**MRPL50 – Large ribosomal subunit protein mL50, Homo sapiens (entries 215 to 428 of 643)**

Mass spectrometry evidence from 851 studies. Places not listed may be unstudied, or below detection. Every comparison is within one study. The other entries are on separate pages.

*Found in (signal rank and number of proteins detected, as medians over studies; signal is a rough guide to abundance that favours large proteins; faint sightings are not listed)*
- SK-N-BE(2) cells; no. 2400 of 6600 (2 studies, 2100 to 2700)
- RC-K8 cells; no. 2700 of 7800 (1 study)
- ME-1 cells; no. 2300 of 5800 (1 study)
- left ventricle; no. 2100 of 5000 (5 studies, 1600 to 2900)
- HUVEC; no. 2600 of 7500 (4 studies, 2000 to 3300)
- hESC-derived organoids; no. 2600 of 7200 (1 study)
- N/TERT-1 keratinocytes; no. 2500 of 6900 (1 study)
- T47D cells; no. 2100 of 4700 (6 studies, 1400 to 3700)
- Flp-In 293 cells; no. 2700 of 7700 (1 study)
- transplanted colon organoids; no. 2100 of 4700 (1 study)
- PSN1 cells; no. 2900 of 8900 (1 study)
- patient-derived glioblastoma cells; no. 1900 of 4100 (1 study)
- 22Rv1 cells; no. 2200 of 5100 (8 studies, middle half 1700 to 2700)
- UT-7 cells; no. 2300 of 5900 (1 study)
- stem cell-derived islets; no. 2100 of 4700 (1 study)
- OVCAR-8 cells; no. 2400 of 6300 (2 studies, 1800 to 3000)
- skeletal muscle; no. 1800 of 3600 (2 studies)
- LUHMES cells; no. 2100 of 4700 (2 studies, 1900 to 2300)
- SeAx cells; no. 1800 of 3500 (1 study)
- craniopharyngioma; no. 2200 of 5300 (1 study)
- astrocytes; no. 2000 of 4000 (3 studies, 1400 to 3300)
- HAP1 cells; no. 2600 of 7100 (8 studies, middle half 2300 to 3200)
- DKFZ-BT40 cells; no. 2300 of 5600 (1 study)
- glioblastoma cells; no. 2600 of 6800 (4 studies, 1200 to 3300)
- 143B cells; no. 2100 of 4500 (1 study)
- Caco-2 cells; no. 2400 of 5700 (4 studies, 1800 to 3600)
- cardiac organoids; no. 2300 of 5200 (2 studies, 1400 to 3100)
- THP-1 cells; no. 2200 of 4800 (10 studies, middle half 1500 to 2500)
- SIG-M5 cells; no. 2400 of 5800 (1 study)
- 451Lu cells; no. 2000 of 4000 (1 study)
- urothelial tumor cells; no. 1900 of 3700 (1 study)
- Flp-In T-REx 293 cells; no. 2900 of 8300 (1 study)
- MD55A3 cells; no. 2800 of 7700 (1 study)
- heart left ventricle; no. 2400 of 5500 (3 studies, 1600 to 3000)
- SK-N-SH cells (Homo sapiens with Severe acute respiratory syndrome coronavirus 2); no. 2200 of 4600 (1 study)
- A549 cells (Homo sapiens with Severe acute respiratory syndrome coronavirus 2); no. 2100 of 4500 (3 studies, 1800 to 2400)
- pericytes (Homo sapiens with Severe acute respiratory syndrome coronavirus 2); no. 2600 of 6500 (1 study)
- ML-2 cells; no. 2400 of 5800 (1 study)
- pericytes (Homo sapiens with Human immunodeficiency virus 1 with Severe acute respiratory syndrome coronavirus 2); no. 2600 of 6500 (1 study)
- A549 cells (Homo sapiens with Human adenovirus C serotype 5); no. 2400 of 5600 (1 study)
- A549-ACE2 cells; no. 2400 of 5400 (2 studies, 1900 to 2800)
- OMM2.3 cells; no. 1800 of 3300 (1 study)
- JeKo-1 cells; no. 2400 of 5500 (1 study)
- HaCaT cells (Homo sapiens with Human alphaherpesvirus 1); no. 2600 of 6600 (1 study)
- right atrium; no. 2400 of 5200 (2 studies, 2100 to 2600)
- left atrium; no. 2400 of 5300 (1 study)
- SK-OV-3 cells; no. 2000 of 3900 (3 studies, 880 to 2600)
- memory T cells; no. 2400 of 5500 (1 study)
- NB4 cells; no. 2500 of 6000 (1 study)
- iPSC-derived cardiac cells; no. 2700 of 6800 (1 study)
- IMR-90 cells; no. 2800 of 7500 (1 study)
- trophoblast stem cells; no. 2400 of 5200 (2 studies, 2300 to 2400)
- kidney; no. 2600 of 6400 (1 study)
- hTERT RPE-1 cells; no. 2800 of 7100 (3 studies, 1900 to 3900)
- esophagus; no. 2500 of 5800 (3 studies, 2300 to 4100)
- KG-1a cells; no. 2500 of 6000 (1 study)
- Huh7 xenograft tumor (Homo sapiens with Mus musculus); no. 2200 of 4400 (1 study)
- BT-474 cells; no. 2600 of 6100 (3 studies, 1900 to 3500)
- exocrine pancreas; no. 2500 of 5800 (2 studies, 1900 to 3100)
- SKM-1 cells; no. 2600 of 6000 (1 study)
- stem cell-derived cerebral organoids; no. 2500 of 5600 (1 study)
- HT-1080 cells; no. 3000 of 8200 (3 studies, 2700 to 3400)
- alveolar type 2 epithelial cells; no. 1700 of 2600 (1 study)
- acute myeloid leukemia cells; no. 2200 of 4300 (1 study)
- SW480 cells; no. 2800 of 7200 (6 studies, 2400 to 3500)
- Ramos cells; no. 2200 of 4500 (5 studies, 1700 to 3800)
- 1BR3-hTERT cells; no. 2900 of 7400 (1 study)
- Expi293F cells; no. 1900 of 3400 (1 study)
- iPSC-derived podocytes; no. 1900 of 3400 (1 study)
- telencephalic organoids; no. 2600 of 5900 (1 study)
- diffuse intrinsic pontine glioma cells; no. 1700 of 2600 (1 study)
- THP-1 cells (Homo sapiens with Mycobacterium marinum); no. 1800 of 3100 (1 study)
- A431/CCKBR cells; no. 2000 of 3500 (1 study)
- NCI-H660 cells; no. 3300 of 9500 (1 study)
- A549-ACE2 cells (Homo sapiens with Severe acute respiratory syndrome-related coronavirus); no. 2600 of 5700 (1 study)
- A375 cells; no. 2600 of 6100 (11 studies, middle half 2000 to 3300)
- SNU-C5 cells (Homo sapiens with Escherichia coli); no. 3200 of 9100 (1 study)
- OCI-AML2 cells; no. 2500 of 5200 (2 studies, 2300 to 2600)
- colorectal tumor; no. 2400 of 5100 (4 studies, 1800 to 3100)
- NB1 cells; no. 3100 of 8300 (2 studies, 1900 to 4400)
- Panc-1 cells; no. 2800 of 6600 (5 studies, 1600 to 3900)
- colon mucosa; no. 2100 of 3700 (4 studies, 1900 to 3300)
- right atrial appendage; no. 2200 of 3900 (1 study)
- N/TERT keratinocytes; no. 2300 of 4700 (1 study)
- iPSC-derived astrocytes; no. 2800 of 6900 (3 studies, 1300 to 4000)
- SNU-C5 cells; no. 3100 of 8000 (1 study)
- EOL-1 cells; no. 2600 of 5900 (1 study)
- Ewing sarcoma xenograft tumors (Homo sapiens with Mus musculus); no. 2600 of 5600 (1 study)
- cancer-associated fibroblasts; no. 2800 of 6700 (2 studies, 2400 to 3200)
- RPE1 cells; no. 2100 of 3700 (2 studies, 1900 to 2300)
- SK-MEL-147 cells; no. 3100 of 8000 (1 study)
- mature monocyte-derived dendritic cells (Homo sapiens with human herpesvirus 1); no. 2100 of 3800 (1 study)
- mesenchymal stem cells; no. 2900 of 6900 (2 studies, 1800 to 3900)
- germinal vesicle oocytes; no. 2700 of 6000 (1 study)
- SET-2 cells; no. 2700 of 5900 (1 study)
- THP-1 macrophages; no. 2600 of 5500 (5 studies, 2100 to 3700)
- COR-L24 cells; no. 3200 of 8500 (1 study)
- RS4;11 cells; no. 2700 of 5800 (1 study)
- DAOY cells; no. 2700 of 5900 (2 studies, 2500 to 2900)
- meibomian gland carcinoma cells; no. 2100 of 3800 (1 study)
- adipose-derived stem cells; no. 1900 of 3100 (1 study)
- peripheral blood leukocytes; no. 2200 of 4100 (1 study)
- Calu-3 cells; no. 3000 of 7400 (2 studies)
- differentiated neural progenitor cells; no. 2700 of 5900 (1 study)
- MDA-MB-468 cells; no. 2600 of 5600 (5 studies, 2000 to 3400)
- organotypic epidermis; no. 2900 of 6700 (1 study)
- T cells; no. 2200 of 3700 (3 studies, 2000 to 2400)
- BJ-5ta cells; no. 2800 of 6400 (1 study)
- keratinocytes; no. 2300 of 4300 (3 studies, 1800 to 2600)
- A549-hACE2 cells (Homo sapiens with Severe acute respiratory syndrome coronavirus 2); no. 2900 of 6700 (1 study)
- MDA-MB-231 cells; no. 2500 of 5100 (21 studies, middle half 2100 to 3100)
- GAMG cells; no. 3000 of 7000 (2 studies, 2600 to 3400)
- monocyte-derived macrophages; no. 2700 of 5800 (4 studies, 1700 to 3700)
- DLD-1 cells; no. 2400 of 4600 (5 studies, 2100 to 2900)
- PC-3 cells; no. 3000 of 7200 (6 studies, 790 to 3200)
- RKO cells; no. 3000 of 7000 (5 studies, 2000 to 4200)
- A549-hACE2 cells; no. 2900 of 6700 (1 study)
- OCI-AML3 cells; no. 2400 of 4300 (3 studies, 1600 to 2400)
- NCI-H1975 cells; no. 3300 of 7900 (1 study)
- U937 cells; no. 2700 of 5400 (6 studies, 1600 to 3700)
- HEL92.1.7 cells; no. 2800 of 5800 (1 study)
- 293T cells; no. 2700 of 5400 (2 studies, 2000 to 3400)
- cultured adipocytes; no. 2800 of 6000 (1 study)
- bronchial epithelial cells; no. 2700 of 5500 (1 study)
- LM3 cells; no. 2700 of 5300 (1 study)
- pluripotent stem cell-derived neurons; no. 2300 of 4100 (1 study)
- HK-2 cells (Homo sapiens with Severe acute respiratory syndrome coronavirus 2); no. 2400 of 4300 (1 study)
- HFFF-TERT fibroblasts; no. 3100 of 6900 (2 studies, 2700 to 3400)
- SK-MEL-28 cells; no. 3100 of 7000 (2 studies, 2200 to 4000)
- BLM cells; no. 3300 of 7700 (1 study)
- anterior lens capsule; no. 2800 of 5500 (1 study)
- monocyte-derived mature dendritic cells; no. 2300 of 3900 (1 study)
- macrophages; no. 2300 of 3900 (1 study)
- JSQ-3 cells; no. 2100 of 3300 (1 study)
- naive T cells; no. 2700 of 5400 (1 study)
- SQ20B cells; no. 2100 of 3200 (1 study)
- vertebra; no. 2800 of 5700 (1 study)
- RPTEC/TERT1 cells; no. 2400 of 4000 (1 study)
- skull; no. 2400 of 4200 (2 studies, 2300 to 2600)
- chronic lymphocytic leukemia cells; no. 2400 of 4000 (2 studies, 2300 to 2500)
- HFFF-TERT fibroblasts (Homo sapiens with Vaccinia virus); no. 3100 of 6900 (2 studies, 2800 to 3500)
- skin fibroblasts; no. 2500 of 4500 (5 studies, 1500 to 4900)
- brainstem organoids; no. 2100 of 3000 (1 study)
- KGN cells; no. 2500 of 4600 (2 studies, 2500 to 2600)
- HPAF-II cells; no. 2200 of 3400 (2 studies, 1100 to 3300)
- microglia; no. 3200 of 7200 (1 study)
- Calu-3 cells (Homo sapiens with Severe acute respiratory syndrome coronavirus 2); no. 3300 of 7400 (3 studies, 3100 to 3400)
- cortical organoids; no. 2900 of 6100 (1 study)
- high-grade glioma; no. 2600 of 4600 (1 study)
- pericytes; no. 3100 of 6500 (1 study)
- urothelial cells (Homo sapiens with BK polyomavirus); no. 3300 of 7500 (1 study)
- skin-derived mast cells; no. 2400 of 4100 (1 study)
- HFF-1 cells; no. 3200 of 7200 (2 studies, 2800 to 3700)
- HFF-1 cells (Homo sapiens with Human betaherpesvirus 5); no. 2700 of 5100 (1 study)
- peripheral blood mononuclear cells; no. 3000 of 5900 (3 studies, 2800 to 3400)
- BT-20 cells; no. 3000 of 6000 (2 studies, 1400 to 4500)
- SW620 cells; no. 3100 of 6500 (3 studies, 1400 to 3400)
- Caco-2 cells (Homo sapiens with Severe acute respiratory syndrome coronavirus 2); no. 2700 of 5100 (4 studies, 1600 to 3700)
- WPMY-1 cells; no. 2100 of 3100 (1 study)
- bronchial epithelial cells (Homo sapiens with Severe acute respiratory syndrome coronavirus 2); no. 2800 of 5400 (1 study)
- PL-21 cells; no. 2900 of 5700 (1 study)
- cerebral organoids; no. 3100 of 6500 (6 studies, 2200 to 5200)
- bronchial epithelial cells (Homo sapiens with Severe acute respiratory syndrome-related coronavirus); no. 2900 of 5400 (1 study)
- pancreatic neuroendocrine neoplasm; no. 3300 of 7000 (1 study)
- liver; no. 2800 of 5100 (5 studies, 1400 to 3600)
- pancreatic stroma; no. 2900 of 5300 (1 study)
- Kasumi-1 cells; no. 3000 of 5900 (1 study)
- 293T cells (Homo sapiens with Severe acute respiratory syndrome coronavirus 2); no. 3400 of 7600 (1 study)
- HFFF2 cells (Homo sapiens with Human betaherpesvirus 5); no. 3300 of 6800 (1 study)
- A1847 cells; no. 2600 of 4400 (1 study)
- mature monocyte-derived dendritic cells; no. 2400 of 3800 (1 study)
- Huh7 cells (Homo sapiens with Severe acute respiratory syndrome coronavirus 2); no. 3100 of 5900 (2 studies, 2900 to 3200)
- SKOV3-IP1 cells; no. 3200 of 6300 (1 study)
- bladder cancer cell lines; no. 2800 of 4900 (1 study)
- H4 neuroglioma cells; no. 2400 of 3500 (1 study)
- HBEC3-KT cells; no. 2700 of 4600 (1 study)
- kidney organoids; no. 2400 of 3500 (1 study)
- Jurkat cells; no. 3300 of 6700 (12 studies, middle half 2300 to 4000)
- lung microvascular endothelial cells; no. 2700 of 4600 (1 study)
- PeTa cells; no. 2400 of 3700 (1 study)
- SK-HEP-1 cells; no. 2400 of 3600 (1 study)
- synovial fibroblasts; no. 2600 of 4100 (2 studies, 1400 to 3800)
- bone marrow mesenchymal progenitor cells; no. 2400 of 3500 (1 study)
- DU145 cells; no. 3200 of 6200 (2 studies, 2700 to 3700)
- HFFF2 cells; no. 3300 of 6700 (1 study)
- mature monocyte-derived dendritic cells (Homo sapiens with human herpesvirus 2); no. 2500 of 3800 (1 study)
- vertebra bone marrow; no. 3000 of 5400 (1 study)
- pelvis; no. 3000 of 5400 (1 study)
- HPAC cells; no. 3200 of 6100 (1 study)
- SW1990 cells; no. 3400 of 7000 (1 study)
- WaGa cells (Homo sapiens with Merkel cell polyomavirus); no. 2600 of 4200 (1 study)
- urothelial cells; no. 3600 of 7500 (1 study)
- LS174T cells; no. 2400 of 3500 (1 study)
- medulloblastoma; no. 3600 of 7700 (2 studies, 2600 to 4600)
- retinal pigment epithelium; no. 3500 of 7100 (1 study)
- ovarian tumor; no. 3600 of 7300 (3 studies, 2400 to 4000)
- peripheral blood AML blasts; no. 3100 of 5500 (1 study)
- bone marrow plasma cells; no. 2800 of 4400 (2 studies, 1600 to 3900)
- granulosa cells; no. 2800 of 4600 (1 study)
- renal proximal tubular epithelial cells (Homo sapiens with BK polyomavirus); no. 3600 of 7500 (1 study)
- DKFZ-BT66 cells; no. 3200 of 5700 (1 study)
- luminal progenitor cells; no. 3200 of 5800 (1 study)
- monocyte-derived mature dendritic cells (Homo sapiens with Human alphaherpesvirus 2); no. 2600 of 3900 (1 study)
- THP-1 macrophages (Homo sapiens with Vaccinia virus); no. 3600 of 7200 (1 study)
- HFFF-TERT fibroblasts (Homo sapiens with Human betaherpesvirus 5); no. 3500 of 7000 (2 studies, 3300 to 3700)
- enteroids; no. 3400 of 6300 (1 study)
- monocyte-derived mature dendritic cells (Homo sapiens with Human alphaherpesvirus 1); no. 2600 of 3900 (1 study)
- A-498 cells; no. 3600 of 7400 (1 study)
- lung tumor; no. 2900 of 4700 (3 studies, 2200 to 2900)
- soleus muscle; no. 3200 of 5800 (1 study)
- iPSC-derived microglia; no. 3500 of 6700 (2 studies, 2300 to 4700)
- liver sinusoidal endothelial cells; no. 3500 of 6800 (1 study)
- hepatocytes; no. 3100 of 5100 (3 studies, 2300 to 3200)
- prefrontal cortex; no. 4000 of 8500 (1 study)